Avp Vasopressin-neurophysin 2-copeptin, Mus musculus [P35455]

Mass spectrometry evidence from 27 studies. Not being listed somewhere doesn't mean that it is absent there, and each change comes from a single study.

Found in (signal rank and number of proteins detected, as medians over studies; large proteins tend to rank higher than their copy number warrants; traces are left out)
• circle of Willis: rank 410 of 4000 (1 study)
• cerebrospinal fluid: rank 530 of 1900 (4 studies, 520 to 680)
• blood plasma: rank 390 of 770 (2 studies, 47 to 740)
• hypothalamus: rank 860 of 3300 (9 studies, middle half 490 to 1500)
• urine: rank 1300 of 2000 (1 study)
• brain: rank 4200 of 6900 (5 studies, 2100 to 6000)
• thalamus: rank 5500 of 8800 (1 study)

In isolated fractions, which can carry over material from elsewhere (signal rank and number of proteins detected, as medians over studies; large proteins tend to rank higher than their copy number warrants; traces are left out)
• brain, peptide fraction (molecular weight cut-off filtrate): rank 97 of 630 (1 study)
• blood plasma, VLDL: rank 60 of 240 (1 study)
• blood serum, VLDL: rank 260 of 960 (1 study)

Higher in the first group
• 24 h urine collections from adult LRP2(fl/fl);apoE-Cre mice | proximal tubule megalin deletion vs Cre-negative control, before cardiac arrest and CPR | 4.6× (n=2)

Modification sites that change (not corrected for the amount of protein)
• S159 phosphorylation (P35455): quiescent primary lung fibroblasts from mice, grown to confluence in culture | 32 °C vs 37 °C, both in 350 mOsm/l medium | 2.1× lower (n=2)